**Saccharomyces cerevisiae RAD50 (DNA repair protein RAD50) [P12753]**

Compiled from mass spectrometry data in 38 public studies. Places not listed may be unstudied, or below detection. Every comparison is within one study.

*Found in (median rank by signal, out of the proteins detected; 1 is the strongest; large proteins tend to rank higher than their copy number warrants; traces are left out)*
* cultured cells; rank 2000 of 3800 (32 studies, middle half 1300 to 2300)

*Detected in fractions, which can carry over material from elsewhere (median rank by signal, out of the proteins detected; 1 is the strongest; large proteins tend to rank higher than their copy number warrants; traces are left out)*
* cultured cells, soluble fraction; rank 440 of 2700 (1 study)
* cultured cells, insoluble fraction; rank 520 of 2800 (1 study)
* cultured cells, nucleus; rank 700 of 3400 (1 study)
* cultured cells, chromatin; rank 840 of 4300 (2 studies, 540 to 1100)
* cultured cells, crude membranes; rank 840 of 3500 (1 study)

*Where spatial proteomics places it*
* nucleus; yeast cells

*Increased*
* tunicamycin (4 h) vs untreated, in rpn4 deletion cells [wild-type Saccharomyces cerevisiae cells grown in SCD medium]: 1.6-fold (n=4)

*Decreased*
* rrp6 deletion vs wild type, both naive [Saccharomyces cerevisiae BY4741 rrp6 deletion cells vs Saccharomyces cerevisiae BY4741 wild-type cells]: 1.9-fold (n=4)

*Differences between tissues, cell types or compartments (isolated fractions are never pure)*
* Elo3-isolated ER membranes vs whole cell lysate [Saccharomyces cerevisiae cells expressing Elo3 bait grown in SCD complete medium]: 1.5-fold higher (n=3)
* Rtn1-isolated ER membranes vs whole cell lysate [Saccharomyces cerevisiae cells expressing Rtn1 bait grown in SCD complete medium]: 1.5-fold higher (n=3)